== Arabidopsis thaliana Pre-mRNA-splicing factor ATP-dependent RNA helicase DEAH7 (CUV) ==

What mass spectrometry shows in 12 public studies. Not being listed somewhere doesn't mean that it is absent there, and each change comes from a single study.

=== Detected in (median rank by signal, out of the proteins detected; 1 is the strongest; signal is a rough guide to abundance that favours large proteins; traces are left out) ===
* cell suspension culture | no. 1800 of 4800 (1 study)
* embryo | no. 1200 of 1900 (1 study)
* cultured cells | no. 2300 of 3500 (1 study)
* root | no. 4300 of 7800 (2 studies, 4100 to 4600)
* seed | no. 4300 of 7800 (1 study)

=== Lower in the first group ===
* nitrogen starvation vs control with nitrogen, in atg8 nine-gene mutant — Arabidopsis thaliana plants — quantified only in atg8 control (n=4)

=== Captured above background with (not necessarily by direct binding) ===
* TRB1-GFP pull-down vs EDS1-GFP background control — anti-GFP pull-downs from nuclei-enriched extracts of leaves of transgenic Arabidopsis thaliana plants — 3x (n=3)
* TRB3-GFP pull-down vs EDS1-GFP background control — anti-GFP pull-downs from nuclei-enriched extracts of leaves of transgenic Arabidopsis thaliana plants — 3.8x (n=3)
* ACINUS-TurboID vs TurboID-YFP control — streptavidin pull-downs from 10-day-old Arabidopsis thaliana seedlings — 46x (n=3)
* ACINUSΔRSB-TurboID vs TurboID-YFP control — streptavidin pull-downs from 10-day-old Arabidopsis thaliana seedlings — 4.5x (n=3)
* PININ-TurboID vs TurboID-YFP control — streptavidin pull-downs from 10-day-old Arabidopsis thaliana seedlings — 9.5x (n=3)
* SR45-TurboID vs TurboID-YFP control — streptavidin pull-downs from 10-day-old Arabidopsis thaliana seedlings — 23x (n=3)
* ACINUS-VENUS-TurboID pull-down vs YFP-TurboID control pull-down — anti-GFP pull-downs from nucleus-enriched extracts of 10-day-old Arabidopsis thaliana seedlings — quantified only in ACINUS bait (n=3)
* RSB-TurboID pull-down vs YFP-TurboID control — streptavidin pull-downs from biotin-treated Arabidopsis thaliana seedlings expressing TurboID fusions — 9.5x (n=3)
* CHR4 pull-down vs YFP alone — GFP-trap pull-downs from nuclei of Arabidopsis thaliana shoot tissue — 9.6x (n=3)

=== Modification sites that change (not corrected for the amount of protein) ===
* S246 and/or T251 phosphorylation (F4K2E9): phosphate vs phosphite — Arabidopsis thaliana suspension cell cultures — 5x higher (n=3)